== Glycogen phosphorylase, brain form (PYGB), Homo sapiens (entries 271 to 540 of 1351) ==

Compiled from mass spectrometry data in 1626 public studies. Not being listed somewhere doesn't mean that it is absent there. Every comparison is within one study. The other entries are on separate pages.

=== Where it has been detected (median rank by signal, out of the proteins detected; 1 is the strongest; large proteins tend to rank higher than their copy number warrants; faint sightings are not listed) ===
RD cells (Homo sapiens with Enterovirus A71)  #220 of 2600 (1 study)
amygdala  #180 of 1700 (1 study)
HFFF-TERT fibroblasts (Homo sapiens with Vaccinia virus)  #370 of 6900 (2 studies, 300 to 440)
ovarian carcinoma  #300 of 4400 (1 study)
coronary artery smooth muscle cells  #270 of 3600 (2 studies, 260 to 280)
skin  #220 of 2400 (14 studies, middle half 160 to 360)
Hs68 cells  #150 of 1200 (1 study)
metastatic pancreatic ductal adenocarcinoma tumor  #380 of 7000 (1 study)
breast milk  #97 of 460 (1 study)
high-grade glioma  #270 of 3500 (2 studies, 190 to 350)
SW480 and SW620 cells  #280 of 3700 (1 study)
GP2d cells  #360 of 6200 (1 study)
LGG275 astrocytoma cells  #340 of 5300 (1 study)
meninges  #250 of 2800 (2 studies, 110 to 390)
TT cells  #420 of 8100 (1 study)
synovial membrane  #390 of 7000 (1 study)
neuroblastoma cells  #290 of 3800 (1 study)
epidermis  #220 of 2100 (4 studies, 59 to 430)
cortical neurons  #220 of 2200 (1 study)
dental pulp stem cells  #320 of 4400 (1 study)
bone marrow mesenchymal stem cells  #300 of 4000 (3 studies, 300 to 1200)
LX-2 cells  #410 of 7300 (2 studies, 360 to 460)
LPS141 cells  #390 of 6600 (1 study)
DKFZ-BT66 cells  #370 of 5700 (1 study)
transplanted colon organoids  #330 of 4700 (1 study)
carotid artery  #230 of 2200 (1 study)
cerebellar cortex  #170 of 1100 (2 studies, 68 to 260)
valve interstitial cells  #430 of 7600 (1 study)
adrenal gland  #390 of 6300 (3 studies, 340 to 500)
cervical squamous cell carcinoma cells  #390 of 6300 (1 study)
anus  #250 of 2600 (1 study)
brain parenchyma  #120 of 570 (1 study)
thymus  #280 of 3100 (1 study)
BJ-5ta cells  #410 of 6400 (1 study)
pluripotent stem cell-derived neurons  #320 of 4100 (1 study)
HaCaT cells  #240 of 2300 (10 studies, middle half 160 to 600)
Mast97 cells  #480 of 8700 (1 study)
lung tumor  #360 of 4700 (5 studies, 140 to 720)
seminal vesicle  #220 of 1800 (1 study)
Caki-2 cells  #240 of 2100 (2 studies, 170 to 310)
epithelium overlying fibroblastic foci  #260 of 2500 (1 study)
2102Ep cells  #300 of 3200 (1 study)
MDA-MB-468 cells  #400 of 5600 (5 studies, 77 to 680)
H1299 cells  #460 of 7300 (3 studies, 360 to 1300)
ovarian clear cell carcinoma cells  #430 of 6100 (1 study)
Tig120 fibroblasts  #320 of 3500 (1 study)
testis  #340 of 3900 (2 studies)
SW48 cells  #320 of 3400 (1 study)
NCI-H838 cells  #310 of 3100 (1 study)
motor cortex  #300 of 3000 (1 study)
mesangial cells  #450 of 6800 (1 study)
honeycomb cyst airway  #330 of 3500 (1 study)
iPSC-derived cardiac cells  #460 of 6800 (1 study)
BJ fibroblasts  #280 of 2500 (1 study)
medulloblastoma  #490 of 7700 (2 studies, 460 to 520)
endometrial stromal cells  #200 of 1300 (1 study)
rectal cancer  #360 of 4000 (1 study)
liver sinusoidal endothelial cells  #470 of 6800 (1 study)
breast  #290 of 2600 (5 studies, 160 to 460)
temporal artery  #370 of 4200 (1 study)
KGN cells  #370 of 4100 (3 studies, 330 to 380)
oocytes  #250 of 1900 (1 study)
foreskin fibroblasts  #320 of 3000 (3 studies, 230 to 430)
uterosacral ligament  #170 of 870 (1 study)
skeletal muscle  #270 of 2200 (15 studies, middle half 150 to 770)
MDA-MB-231 cells  #380 of 4200 (39 studies, middle half 240 to 560)
myoblasts (Homo sapiens with Zika virus)  #340 of 3300 (1 study)
MKN45 cells  #290 of 2400 (1 study)
ovarian tumor  #500 of 7300 (3 studies, 490 to 540)
KCNR cells  #550 of 8700 (1 study)
medulloblastoma tumor  #530 of 8300 (1 study)
epidermis of skin equivalent  #360 of 3700 (1 study)
liver spheroids  #460 of 5900 (1 study)
Ewing sarcoma xenograft tumors (Homo sapiens with Mus musculus)  #450 of 5600 (1 study)
NCI-H1650 cells  #350 of 3300 (1 study)
trigeminal ganglion  #290 of 2300 (1 study)
MAST109 cells  #570 of 8700 (1 study)
ARPE-19 cells  #500 of 6600 (2 studies, 480 to 510)
cancer-associated fibroblasts  #500 of 6700 (2 studies, 210 to 790)
myoblasts  #320 of 2700 (2 studies, 310 to 320)
bladder cancer cell lines  #430 of 4900 (1 study)
iPSC-derived cortical neurons  #460 of 5500 (2 studies, 78 to 840)
Ewing sarcoma cells  #530 of 7300 (1 study)
HepAD38 cells  #410 of 4400 (1 study)
MCF7-TR cells  #350 of 3100 (1 study)
breast tumor  #360 of 3200 (9 studies, middle half 280 to 620)
MKL-1 cells (Homo sapiens with Merkel cell polyomavirus)  #390 of 3900 (1 study)
143B cells  #420 of 4500 (1 study)
embryoid bodies  #540 of 7200 (1 study)
memory T cells  #470 of 5500 (1 study)
spinal cord  #180 of 820 (1 study)
THP-1 macrophages (Homo sapiens with Vaccinia virus)  #540 of 7200 (1 study)
sperm  #360 of 3300 (8 studies, middle half 210 to 640)
occipital artery  #410 of 4200 (1 study)
thyroid gland  #400 of 4000 (3 studies, 350 to 460)
C-28/I2 cells  #400 of 3800 (1 study)
iPSC-derived myoblasts  #490 of 5700 (1 study)
ABC-1 cells  #380 of 3300 (1 study)
SK-MEL-147 cells  #580 of 8000 (1 study)
mesenchymal stem cells  #450 of 4800 (4 studies, 180 to 1400)
low-grade serous ovarian cancer cells  #380 of 3400 (1 study)
dermis  #320 of 2300 (3 studies, 260 to 390)
UMRC-2 cells  #320 of 2400 (1 study)
NCH82 cells  #340 of 2600 (1 study)
RD cells  #580 of 7700 (2 studies, 430 to 730)
MFM223 and MDA-MB-231 cells  #560 of 6900 (1 study)
lung  #380 of 3200 (8 studies, middle half 350 to 490)
NALM-6 cells  #600 of 8100 (1 study)
gingival fibroblasts (Homo sapiens with Human alphaherpesvirus 1)  #480 of 5200 (1 study)
ECRF24 cells  #390 of 3300 (1 study)
type 1 skeletal muscle fibers  #290 of 1900 (1 study)
MD55A3 cells  #600 of 7700 (1 study)
brain microvascular endothelial cells  #480 of 4900 (5 studies, 350 to 1400)
ACHN cells  #400 of 3400 (1 study)
dermal microvascular endothelial cells  #560 of 6700 (2 studies, 370 to 760)
JJN-3 cells  #630 of 8400 (1 study)
cardiac microtissue  #400 of 3300 (1 study)
JHOC-5 cells  #570 of 6900 (2 studies, 380 to 770)
NUGC-4 cells  #340 of 2300 (1 study)
skin fibroblasts  #440 of 3900 (10 studies, middle half 380 to 540)
VCaP cells  #590 of 7100 (1 study)
Kasumi-1 cells  #470 of 4500 (3 studies, 370 to 920)
A549-ACE2 cells (Homo sapiens with Severe acute respiratory syndrome-related coronavirus)  #530 of 5700 (1 study)
PNT1A cells  #510 of 5300 (1 study)
A549-ACE2 cells  #530 of 5700 (3 studies, 280 to 950)
U-87 MG cells  #510 of 5200 (4 studies, 160 to 630)
NCI-H660 cells  #690 of 9500 (1 study)
1BR3-hTERT cells  #610 of 7400 (1 study)
WaGa cells (Homo sapiens with Merkel cell polyomavirus)  #460 of 4200 (1 study)
A673 cells  #550 of 5900 (2 studies, 410 to 680)
OE19 cells  #410 of 3200 (1 study)
OVCAR-8 cells  #550 of 6000 (3 studies, 480 to 2000)
coronary artery endothelial cells  #450 of 3900 (4 studies, 150 to 1600)
NCI-H2030 cells  #540 of 5600 (2 studies, 530 to 550)
mammary gland  #220 of 950 (1 study)
fibroblasts  #540 of 5700 (6 studies, 220 to 1700)
SW620 cells  #510 of 5000 (6 studies, 220 to 1000)
Flp-In T-REx 293 cells  #660 of 8300 (1 study)
lung adenocarcinoma cells  #550 of 5600 (3 studies, 370 to 1100)
double-positive cells  #550 of 5800 (1 study)
A549-ACE2 cells (Homo sapiens with Severe acute respiratory syndrome coronavirus 2)  #550 of 5700 (3 studies, 240 to 910)
dermal fibroblasts  #540 of 5300 (10 studies, middle half 490 to 860)
muscle-tendon tissue  #400 of 3000 (1 study)
SK-N-BE(2) cells (Homo sapiens with Human alphaherpesvirus 3)  #550 of 5600 (1 study)
tumor interstitial fluid  #280 of 1400 (2 studies, 98 to 460)
brain capillary  #150 of 390 (1 study)
lymph node  #340 of 2000 (1 study)
appendix  #340 of 2000 (1 study)
blastocyst  #580 of 5800 (1 study)
low-grade serous ovarian carcinoma cell lines  #560 of 5500 (1 study)
hCMEC/D3 cells  #560 of 5500 (2 studies, 510 to 620)
PeTa cells  #460 of 3700 (1 study)
alveolar type 2 epithelial cells  #390 of 2600 (1 study)
air-liquid interface bronchial epithelial cultures (Homo sapiens with Rhinovirus C)  #340 of 1900 (1 study)
K029A cells  #620 of 6600 (1 study)
trophectoderm stem cells  #420 of 3000 (1 study)
cancer cell lines  #640 of 6900 (2 studies, 160 to 1100)
SCaBER cells  #570 of 5400 (1 study)
ReN-derived astrocytes  #370 of 2300 (1 study)
epidermal keratinocytes  #420 of 2900 (3 studies, 130 to 1000)
Hep3B2.1-7 cells  #630 of 6600 (1 study)
UM-UC-3 cells  #500 of 4100 (2 studies, 110 to 890)
pancreatic β-like cell spheroids  #380 of 2400 (1 study)
pleura  #580 of 5500 (1 study)
iPSC-derived dopaminergic neurons  #730 of 8800 (1 study)
neurons  #600 of 5800 (1 study)
SW480 cells  #640 of 6500 (9 studies, middle half 370 to 900)
prostate tumor xenograft  #310 of 1500 (1 study)
cultured cancer cells  #730 of 8300 (1 study)
HFF-1 cells (Homo sapiens with Human betaherpesvirus 5)  #570 of 5100 (1 study)
RC-K8 cells  #710 of 7800 (1 study)
podocytes  #420 of 2700 (2 studies, 320 to 510)
articular cartilage  #500 of 3800 (2 studies, 83 to 920)
CHLA-266 cells  #420 of 2700 (1 study)
COR-L24 cells  #750 of 8500 (1 study)
pancreatic tumor stroma  #360 of 1900 (1 study)
SaOS-2 cells  #600 of 5400 (2 studies, 170 to 1000)
HT-1080 cells  #580 of 5000 (5 studies, 130 to 730)
adrenal medulla  #400 of 2400 (1 study)
CD4+CCR6+ T cells  #580 of 5000 (1 study)
cerebral arteries  #170 of 430 (1 study)
NCM460 cells  #300 of 1300 (1 study)
endometrium  #520 of 4000 (1 study)
pancreatic islets  #560 of 4700 (3 studies, 510 to 970)
786-O cells  #270 of 1100 (4 studies, 120 to 960)
hepatic stellate cells  #660 of 6400 (1 study)
iPSC-derived microglia  #580 of 4800 (4 studies, 150 to 970)
urinary bladder  #460 of 3100 (2 studies, 290 to 630)
small airway  #430 of 2600 (1 study)
cerebellar white matter  #250 of 890 (1 study)
ocular surface  #340 of 1600 (1 study)
SNU-387 cells  #670 of 6300 (2 studies, 500 to 830)
decidua  #370 of 1900 (1 study)
RKO cells  #630 of 5600 (8 studies, middle half 550 to 680)
nasal secretions  #320 of 1400 (1 study)
choroid plexus organoids  #670 of 6300 (1 study)
CD3+ T cells  #470 of 3100 (1 study)
SK-BR-3 cells  #640 of 5600 (3 studies, 370 to 1600)
MCF7 cells  #550 of 4100 (38 studies, middle half 370 to 850)
IMR-90 cells  #740 of 7500 (1 study)
SiHa cells (Homo sapiens with Human papillomavirus type 16)  #540 of 3900 (1 study)
MOLT-4 cells  #640 of 5600 (2 studies, 540 to 740)
HCC1937 cells  #550 of 4100 (1 study)
dermal lymphatic endothelial cells  #590 of 4600 (1 study)
OVSAHO cells  #610 of 5000 (1 study)
peripheral blood mononuclear cells  #670 of 5900 (5 studies, 240 to 880)
liver endothelial cells  #800 of 8400 (1 study)
aortic endothelial cells  #690 of 6100 (2 studies, 450 to 920)
sural nerve  #270 of 920 (1 study)
lung endothelial cells  #810 of 8500 (1 study)
subcutaneous adipose tissue  #490 of 3100 (4 studies, 120 to 880)
SW1463 cells  #820 of 8600 (1 study)
lateral ganglionic eminence  #250 of 770 (1 study)
QH cells  #530 of 3500 (1 study)
AGS cells  #650 of 5300 (3 studies, 440 to 690)
pancreas  #530 of 3600 (6 studies, 270 to 1300)
granulosa cells  #570 of 4000 (4 studies, 420 to 770)
HGEK-16 gingival keratinocytes (Homo sapiens with Aggregatibacter actinomycetemcomitans)  #520 of 3300 (1 study)
menstrual blood-derived mesenchymal stem cells  #320 of 1300 (1 study)
cortical plate  #460 of 2600 (1 study)
Patu-T cells  #480 of 2800 (1 study)
kidney cortex  #510 of 3100 (3 studies, 320 to 510)
Huh7 cells (Homo sapiens with SARS coronavirus)  #730 of 6500 (1 study)
CHP-212 cells  #400 of 1900 (1 study)
cardiac endothelial cells  #840 of 8400 (1 study)
subplate  #270 of 830 (1 study)
oral squamous cell carcinoma  #620 of 4600 (1 study)
mural thrombus  #390 of 1700 (1 study)
conventional CD4+ T cells  #510 of 3000 (1 study)
H1975 cells  #510 of 3000 (1 study)
kidney endothelial cells  #860 of 8500 (1 study)
cytotrophoblast progenitor cells  #510 of 2900 (1 study)
olfactory neuroepithelial cells  #510 of 2900 (1 study)
HCA2 fibroblasts  #420 of 2000 (1 study)
hESC-derived organoids  #800 of 7200 (1 study)
PL45 cells  #470 of 2500 (1 study)
dorsal subventricular zone  #260 of 770 (1 study)
HepG2 cells  #730 of 5800 (21 studies, middle half 350 to 1100)
visceral adipose tissue  #450 of 2300 (3 studies, 150 to 1000)
HCT116 cells  #700 of 5300 (33 studies, middle half 490 to 880)
pancreatic stellate cells  #500 of 2800 (2 studies, 390 to 610)
NBL-S cells  #600 of 3900 (1 study)
neuroepithelial stem cells  #540 of 3200 (1 study)
bone marrow stromal stem cells  #580 of 3700 (1 study)
olfactory mucosa  #550 of 3300 (1 study)
cholangiocytes  #830 of 7500 (1 study)
macrophages  #580 of 3600 (2 studies, 480 to 670)
JSQ-3 cells  #550 of 3300 (1 study)
SH-SY5Y cells  #820 of 7100 (15 studies, middle half 640 to 980)
brain endothelial cells  #900 of 8500 (1 study)
blood outgrowth endothelial cells  #890 of 8300 (1 study)
HPNE cells  #680 of 4900 (1 study)
proximal colon  #380 of 1600 (1 study)
TIG-3 cells  #800 of 6700 (1 study)
bone marrow mesenchymal progenitor cells  #580 of 3500 (1 study)
OVCAR-3 cells  #850 of 7300 (3 studies, 570 to 1400)
glomerulus  #420 of 1800 (4 studies, 300 to 500)
distal colon  #390 of 1600 (1 study)
SQ20B cells  #570 of 3200 (1 study)
bile duct  #520 of 2800 (2 studies, 400 to 640)
oral squamous cell carcinoma tissue  #410 of 1700 (1 study)
regulatory T cells  #560 of 3100 (1 study)
intestinal organoid monolayers (Homo sapiens with microbial community)  #800 of 6300 (1 study)
LS174T cells  #690 of 4700 (2 studies, 250 to 1100)
Ishikawa cells  #740 of 5400 (2 studies, 520 to 940)
epithelial cells  #540 of 2900 (1 study)
SCC61 cells  #580 of 3300 (1 study)
HUVEC  #790 of 6000 (7 studies, 440 to 1400)
skull bone marrow  #670 of 4300 (1 study)
ascending colon  #480 of 2300 (1 study)